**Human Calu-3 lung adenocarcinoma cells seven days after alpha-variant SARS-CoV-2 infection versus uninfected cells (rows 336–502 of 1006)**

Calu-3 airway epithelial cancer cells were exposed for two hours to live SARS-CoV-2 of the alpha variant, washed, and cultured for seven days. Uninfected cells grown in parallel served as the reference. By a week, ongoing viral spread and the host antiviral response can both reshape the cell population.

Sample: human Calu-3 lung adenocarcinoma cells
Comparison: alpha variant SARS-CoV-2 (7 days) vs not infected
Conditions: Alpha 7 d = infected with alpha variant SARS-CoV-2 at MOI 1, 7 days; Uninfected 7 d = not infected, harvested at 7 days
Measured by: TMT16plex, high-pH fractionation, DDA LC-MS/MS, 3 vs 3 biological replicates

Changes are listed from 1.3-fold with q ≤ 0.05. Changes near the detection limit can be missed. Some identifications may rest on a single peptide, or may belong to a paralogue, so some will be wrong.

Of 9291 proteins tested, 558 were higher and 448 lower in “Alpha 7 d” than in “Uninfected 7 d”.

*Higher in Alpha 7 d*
LAMC2 (Laminin subunit gamma-2) [Q13753]: 1.7-fold, 3/3 agree; COL12A1 (Collagen alpha-1(XII) chain) [Q99715]: 1.7-fold, 3/3 agree; FBXO6 (F-box only protein 6) [Q9NRD1]: 1.7-fold, 3/3 agree; FZD2 (Frizzled-2) [Q14332]: 1.7-fold, 3/3 agree; MPV17L2 (Mpv17-like protein 2) [Q567V2]: 1.7-fold, 3/3 agree; RNF223 (RING finger protein 223) [E7ERA6]: 1.7-fold, 3/3 agree; PARP12 (Protein mono-ADP-ribosyltransferase PARP12) [Q9H0J9]: 1.7-fold, 3/3 agree; PVR (Poliovirus receptor) [P15151]: 1.7-fold, 3/3 agree; THEMIS2 (Protein THEMIS2) [Q5TEJ8]: 1.7-fold, 3/3 agree; EPHA2 (Ephrin type-A receptor 2) [P29317]: 1.7-fold, 3/3 agree; MTHFD2L (Bifunctional methylenetetrahydrofolate dehydrogenase/cyclohydrolase 2, mitochondrial) [Q9H903]: 1.7-fold, 3/3 agree; AREG (Amphiregulin) [P15514]: 1.7-fold, 3/3 agree; ULBP1 (UL16-binding protein 1) [Q9BZM6]: 1.7-fold, 3/3 agree; DIMT1 (Dimethyladenosine transferase) [Q9UNQ2]: 1.7-fold, 3/3 agree; SLC43A3 (Equilibrative nucleobase transporter 1) [Q8NBI5]: 1.7-fold, 3/3 agree; TMEM101 (Transmembrane protein 101) [Q96IK0]: 1.7-fold, 3/3 agree; SLC1A5 (Neutral amino acid transporter B(0)) [Q15758]: 1.7-fold, 3/3 agree; TGFB2 (Transforming growth factor beta-2 proprotein) [P61812]: 1.7-fold, 3/3 agree; PACC1 (Proton-activated chloride channel) [Q9H813]: 1.6-fold, 3/3 agree; TGFBI (Transforming growth factor-beta-induced protein ig-h3) [Q15582]: 1.6-fold, 3/3 agree; TMOD2 (Tropomodulin-2) [Q9NZR1]: 1.6-fold, 3/3 agree; HLA-DRB1 (HLA class II histocompatibility antigen, DRB1 beta chain) [P01911]: 1.6-fold, 3/3 agree; CD47 (Leukocyte surface antigen CD47) [Q08722]: 1.6-fold, 3/3 agree; PPAT (Amidophosphoribosyltransferase) [Q06203]: 1.6-fold, 3/3 agree; PPM1K (Protein phosphatase Mn(2+)-dependent 1K) [Q8N3J5]: 1.6-fold, 3/3 agree; RASAL2 (Ras GTPase-activating protein nGAP) [Q9UJF2]: 1.6-fold, 3/3 agree; PSMB10 (Proteasome subunit beta type-10) [P40306]: 1.6-fold, 3/3 agree.
CD74 (HLA class II histocompatibility antigen gamma chain) [P04233]: 1.6-fold, 3/3 agree; SLC25A32 (Solute carrier family 25 member 32) [Q9H2D1]: 1.6-fold, 3/3 agree; FSTL1 (Follistatin-related protein 1) [Q12841]: 1.6-fold, 3/3 agree; PLPP2 (Phospholipid phosphatase 2) [O43688]: 1.6-fold, 3/3 agree; TNNC1 (Troponin C, slow skeletal and cardiac muscles) [P63316]: 1.6-fold, 3/3 agree; SHFL (Shiftless antiviral inhibitor of ribosomal frameshifting protein) [Q9NUL5]: 1.6-fold, 3/3 agree; LAMB3 (Laminin subunit beta-3) [Q13751]: 1.6-fold, 3/3 agree; CISD3 (CDGSH iron-sulfur domain-containing protein 3, mitochondrial) [P0C7P0]: 1.6-fold, 3/3 agree; HMCN1 (Hemicentin-1) [Q96RW7]: 1.6-fold, 3/3 agree; CPM (Carboxypeptidase M) [P14384]: 1.6-fold, 3/3 agree; SLC26A6 (Solute carrier family 26 member 6) [Q9BXS9]: 1.6-fold, 3/3 agree; BCL3 (B-cell lymphoma 3 protein) [P20749]: 1.6-fold, 3/3 agree; VWA1 (von Willebrand factor A domain-containing protein 1) [Q6PCB0]: 1.6-fold, 3/3 agree; ERAP2 (Endoplasmic reticulum aminopeptidase 2) [Q6P179]: 1.6-fold, 3/3 agree; TM4SF1 (Transmembrane 4 L6 family member 1) [P30408]: 1.6-fold, 3/3 agree; CADM4 (Cell adhesion molecule 4) [Q8NFZ8]: 1.6-fold, 3/3 agree; BTN3A1 (Butyrophilin subfamily 3 member A1) [O00481]: 1.6-fold, 3/3 agree; SEC16B (Protein transport protein Sec16B) [Q96JE7]: 1.6-fold, 3/3 agree; FILIP1L (Filamin A-interacting protein 1-like) [Q4L180]: 1.6-fold, 3/3 agree; CCDC40 (Coiled-coil domain-containing protein 40) [Q4G0X9]: 1.6-fold, 3/3 agree; BTN2A1 (Butyrophilin subfamily 2 member A1) [Q7KYR7]: 1.6-fold, 3/3 agree; FN1 (Fibronectin) [P02751]: 1.6-fold, 3/3 agree; LHFPL2 (LHFPL tetraspan subfamily member 2 protein) [Q6ZUX7]: 1.6-fold, 3/3 agree; ADD2 (Beta-adducin) [P35612]: 1.6-fold, 3/3 agree; AASDH (Beta-alanine-activating enzyme) [Q4L235]: 1.6-fold, 3/3 agree; NTHL1 (Endonuclease III-like protein 1) [P78549]: 1.6-fold, 3/3 agree; PODXL2 (Podocalyxin-like protein 2) [Q9NZ53]: 1.6-fold, 3/3 agree.
ZFP36L1 (mRNA decay activator protein ZFP36L1) [Q07352]: 1.6-fold, 3/3 agree; R3HDM4 (R3H domain-containing protein 4) [Q96D70]: 1.6-fold, 3/3 agree; FOSB (Protein FosB) [P53539]: 1.6-fold, 3/3 agree; SCARB1 (Scavenger receptor class B member 1) [Q8WTV0]: 1.6-fold, 3/3 agree; L1CAM (Neural cell adhesion molecule L1) [P32004]: 1.6-fold, 3/3 agree; EPHB2 (Ephrin type-B receptor 2) [P29323]: 1.6-fold, 3/3 agree; SEMA3B (Semaphorin-3B) [Q13214]: 1.6-fold, 3/3 agree; CYP2J2 (Cytochrome P450 2J2) [P51589]: 1.6-fold, 3/3 agree; TNFRSF21 (Tumor necrosis factor receptor superfamily member 21) [O75509]: 1.6-fold, 3/3 agree; CISD1 (CDGSH iron-sulfur domain-containing protein 1) [Q9NZ45]: 1.5-fold, 3/3 agree; AGRN (Agrin) [O00468]: 1.5-fold, 3/3 agree; PHF11 (PHD finger protein 11) [Q9UIL8]: 1.5-fold, 3/3 agree; WDR74 (WD repeat-containing protein 74) [Q6RFH5]: 1.5-fold, 3/3 agree; APOL6 (Apolipoprotein L6) [Q9BWW8]: 1.5-fold, 3/3 agree; ICAM1 (Intercellular adhesion molecule 1) [P05362]: 1.5-fold, 3/3 agree; TGFBR2 (TGF-beta receptor type-2) [P37173]: 1.5-fold, 3/3 agree; PHLDB3 (Pleckstrin homology-like domain family B member 3) [Q6NSJ2]: 1.5-fold, 3/3 agree; TNFRSF10A (Tumor necrosis factor receptor superfamily member 10A) [O00220]: 1.5-fold, 3/3 agree; PPP2R2B (Serine/threonine-protein phosphatase 2A 55 kDa regulatory subunit B beta isoform) [Q00005]: 1.5-fold, 3/3 agree; FOSL2 (Fos-related antigen 2) [P15408]: 1.5-fold, 3/3 agree; IFRD2 (Interferon-related developmental regulator 2) [Q12894]: 1.5-fold, 3/3 agree; LIPG (Endothelial lipase) [Q9Y5X9]: 1.5-fold, 3/3 agree; CDK18 (Cyclin-dependent kinase 18) [Q07002]: 1.5-fold, 3/3 agree; GRPEL2 (GrpE protein homolog 2, mitochondrial) [Q8TAA5]: 1.5-fold, 3/3 agree; IRF7 (Interferon regulatory factor 7) [Q92985]: 1.5-fold, 3/3 agree; MAFF (Transcription factor MafF) [Q9ULX9]: 1.5-fold, 3/3 agree; SLC25A38 (Mitochondrial glycine transporter) [Q96DW6]: 1.5-fold, 3/3 agree.
ARID3B (AT-rich interactive domain-containing protein 3B) [Q8IVW6]: 1.5-fold, 3/3 agree; PTGS2 (Prostaglandin G/H synthase 2) [P35354]: 1.5-fold, 3/3 agree.

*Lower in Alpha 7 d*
ECHDC2 (Enoyl-CoA hydratase domain-containing protein 2, mitochondrial) [Q86YB7]: 1.5-fold, 3/3 agree; MAGI2 (Membrane-associated guanylate kinase, WW and PDZ domain-containing protein 2) [Q86UL8]: 1.5-fold, 3/3 agree; RNF14 (E3 ubiquitin-protein ligase RNF14) [Q9UBS8]: 1.5-fold, 3/3 agree; LGALS3 (Galectin-3) [P17931]: 1.5-fold, 3/3 agree; SMAD5 (Mothers against decapentaplegic homolog 5) [Q99717]: 1.5-fold, 3/3 agree; RRM1 (Ribonucleoside-diphosphate reductase large subunit) [P23921]: 1.5-fold, 3/3 agree; SEC14L1 (SEC14-like protein 1) [Q92503]: 1.5-fold, 3/3 agree; SMYD3 (Histone-lysine N-methyltransferase SMYD3) [Q9H7B4]: 1.5-fold, 3/3 agree; SCD (Stearoyl-CoA desaturase) [O00767]: 1.5-fold, 3/3 agree; MTURN (Maturin) [Q8N3F0]: 1.5-fold, 3/3 agree; TGOLN2 (Trans-Golgi network integral membrane protein 2) [O43493]: 1.5-fold, 3/3 agree; CDC25C (M-phase inducer phosphatase 3) [P30307]: 1.5-fold, 3/3 agree; PJA1 (E3 ubiquitin-protein ligase Praja-1) [Q8NG27]: 1.5-fold, 3/3 agree; PPP1R1B (Protein phosphatase 1 regulatory subunit 1B) [Q9UD71]: 1.5-fold, 3/3 agree; EXOC3L1 (Exocyst complex component 3-like protein) [Q86VI1]: 1.5-fold, 3/3 agree; PGAP1 (GPI inositol-deacylase) [Q75T13]: 1.5-fold, 3/3 agree; GLB1L (Beta-galactosidase-1-like protein) [Q6UWU2]: 1.5-fold, 3/3 agree; SCIN (Scinderin) [Q9Y6U3]: 1.5-fold, 3/3 agree; TPD52L1 (Tumor protein D53) [Q16890]: 1.5-fold, 3/3 agree; CHMP3 (Charged multivesicular body protein 3) [Q9Y3E7]: 1.5-fold, 3/3 agree; TKFC (Triokinase/FMN cyclase) [Q3LXA3]: 1.5-fold, 3/3 agree.
EGR1 (Early growth response protein 1) [P18146]: 1.4-fold, 3/3 agree; PDK3 ([Pyruvate dehydrogenase (acetyl-transferring)] kinase isozyme 3, mitochondrial) [Q15120]: 1.4-fold, 3/3 agree; AHNAK2 (Protein AHNAK2) [Q8IVF2]: 1.4-fold, 3/3 agree; VWA5A (von Willebrand factor A domain-containing protein 5A) [O00534]: 1.4-fold, 3/3 agree; SLC5A1 (Sodium/glucose cotransporter 1) [P13866]: 1.4-fold, 3/3 agree; TMPRSS2 (Transmembrane protease serine 2) [O15393]: 1.4-fold, 3/3 agree; IFT122 (Intraflagellar transport protein 122 homolog) [Q9HBG6]: 1.4-fold, 3/3 agree; NEFL (Neurofilament light polypeptide) [P07196]: 1.4-fold, 3/3 agree; TGFB1I1 (Transforming growth factor beta-1-induced transcript 1 protein) [O43294]: 1.4-fold, 3/3 agree; SEC14L3 (SEC14-like protein 3) [Q9UDX4]: 1.4-fold, 3/3 agree; ITM2A (Integral membrane protein 2A) [O43736]: 1.4-fold, 3/3 agree; SPAG8 (Sperm-associated antigen 8) [Q99932]: 1.4-fold, 3/3 agree; MAGED1 (Melanoma-associated antigen D1) [Q9Y5V3]: 1.4-fold, 3/3 agree; SH3YL1 (SH3 domain-containing YSC84-like protein 1) [Q96HL8]: 1.4-fold, 3/3 agree; ASF1B (Histone chaperone ASF1B) [Q9NVP2]: 1.4-fold, 3/3 agree; PALMD (Palmdelphin) [Q9NP74]: 1.4-fold, 3/3 agree; OPCML (Opioid-binding protein/cell adhesion molecule) [Q14982]: 1.4-fold, 3/3 agree; AKAP5 (A-kinase anchor protein 5) [P24588]: 1.4-fold, 3/3 agree; LYZ (Lysozyme C) [P61626]: 1.4-fold, 3/3 agree; GGH (Gamma-glutamyl hydrolase) [Q92820]: 1.4-fold, 3/3 agree; CASTOR2 (Cytosolic arginine sensor for mTORC1 subunit 2) [A6NHX0]: 1.4-fold, 3/3 agree.
MCF2L (Guanine nucleotide exchange factor DBS) [O15068]: 1.4-fold, 3/3 agree; SLC3A1 (Amino acid transporter heavy chain SLC3A1) [Q07837]: 1.4-fold, 3/3 agree; IFT140 (Intraflagellar transport protein 140 homolog) [Q96RY7]: 1.4-fold, 3/3 agree; LGALS4 (Galectin-4) [P56470]: 1.4-fold, 3/3 agree; CAMKMT (Calmodulin-lysine N-methyltransferase) [Q7Z624]: 1.4-fold, 3/3 agree; NHLRC3 (NHL repeat-containing protein 3) [Q5JS37]: 1.4-fold, 3/3 agree; FIG4 (Polyphosphoinositide phosphatase) [Q92562]: 1.4-fold, 3/3 agree; ALDH1A1 (Aldehyde dehydrogenase 1A1) [P00352]: 1.4-fold, 3/3 agree; ATF2 (Cyclic AMP-dependent transcription factor ATF-2) [P15336]: 1.4-fold, 3/3 agree; ANK3 (Ankyrin-3) [Q12955]: 1.4-fold, 3/3 agree; SIAE (Sialate O-acetylesterase) [Q9HAT2]: 1.4-fold, 3/3 agree; CFAP410 (Cilia- and flagella-associated protein 410) [O43822]: 1.4-fold, 3/3 agree; LAMTOR5 (Ragulator complex protein LAMTOR5) [O43504]: 1.4-fold, 3/3 agree; RARB (Retinoic acid receptor beta) [P10826]: 1.4-fold, 3/3 agree; FBXO3 (F-box only protein 3) [Q9UK99]: 1.4-fold, 3/3 agree; PRKD1 (Serine/threonine-protein kinase D1) [Q15139]: 1.4-fold, 3/3 agree; SYT8 (Synaptotagmin-8) [Q8NBV8]: 1.4-fold, 3/3 agree; CEP55 (Centrosomal protein of 55 kDa) [Q53EZ4]: 1.4-fold, 3/3 agree; CALM1 (Calmodulin-1) [P0DP23]: 1.4-fold, 3/3 agree; SH3BGRL (Adapter SH3BGRL) [O75368]: 1.4-fold, 3/3 agree; IPP (Actin-binding protein IPP) [Q9Y573]: 1.4-fold, 3/3 agree.
PBLD (Phenazine biosynthesis-like domain-containing protein) [P30039]: 1.4-fold, 3/3 agree; DYNC2H1 (Cytoplasmic dynein 2 heavy chain 1) [Q8NCM8]: 1.4-fold, 3/3 agree; PRKAR1A (cAMP-dependent protein kinase type I-alpha regulatory subunit) [P10644]: 1.4-fold, 3/3 agree; CTTN (Src substrate cortactin) [Q14247]: 1.4-fold, 3/3 agree; ARB2A (Cotranscriptional regulator ARB2A) [Q8WUF8]: 1.4-fold, 3/3 agree; NQO1 (NAD(P)H dehydrogenase [quinone] 1) [P15559]: 1.4-fold, 3/3 agree; TOM1 (Target of Myb1 membrane trafficking protein) [O60784]: 1.4-fold, 3/3 agree; BLOC1S5 (Biogenesis of lysosome-related organelles complex 1 subunit 5) [Q8TDH9]: 1.4-fold, 3/3 agree; TMEM134 (Transmembrane protein 134) [Q9H6X4]: 1.4-fold, 3/3 agree; CLIC6 (Chloride intracellular channel protein 6) [Q96NY7]: 1.4-fold, 3/3 agree; SYTL2 (Synaptotagmin-like protein 2) [Q9HCH5]: 1.4-fold, 3/3 agree; PLXNB3 (Plexin-B3) [Q9ULL4]: 1.4-fold, 3/3 agree; HBP1 (HMG box-containing protein 1) [O60381]: 1.4-fold, 3/3 agree; SERPINA3 (Alpha-1-antichymotrypsin) [P01011]: 1.4-fold, 3/3 agree; LONRF2 (LON peptidase N-terminal domain and RING finger protein 2) [Q1L5Z9]: 1.4-fold, 3/3 agree; CAT (Catalase) [P04040]: 1.4-fold, 3/3 agree; SYTL1 (Synaptotagmin-like protein 1) [Q8IYJ3]: 1.4-fold, 3/3 agree; IGF2R (Cation-independent mannose-6-phosphate receptor) [P11717]: 1.4-fold, 3/3 agree; NECTIN1 (Nectin-1) [Q15223]: 1.4-fold, 3/3 agree; PTP4A2 (Protein tyrosine phosphatase type IVA 2) [Q12974]: 1.4-fold, 3/3 agree; CMBL (Carboxymethylenebutenolidase homolog) [Q96DG6]: 1.4-fold, 3/3 agree.